rsbRD (RsbT co-antagonist protein RsbRD), Bacillus subtilis

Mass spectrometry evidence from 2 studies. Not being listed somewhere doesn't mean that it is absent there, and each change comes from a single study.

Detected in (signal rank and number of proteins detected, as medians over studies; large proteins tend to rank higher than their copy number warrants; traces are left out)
cultured cells — no. 1000 of 2200 (1 study)
pellicle biofilm — no. 1700 of 2500 (1 study)

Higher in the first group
Bacillus subtilis 168 cells grown in LB | transition phase vs late exponential phase, wild type | 1.9-fold (n=4)
Bacillus subtilis 168 cells grown in LB | transition phase vs late exponential phase, (p)ppGpp0 mutant | 4-fold (n=4)

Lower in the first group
pellicle biofilm of Bacillus subtilis NCIB 3610 | 20 h vs 8 h of biofilm growth | 7.1-fold (n=3)
pellicle biofilm of Bacillus subtilis NCIB 3610 | 32 h vs 8 h of biofilm growth | 6.8-fold (n=3)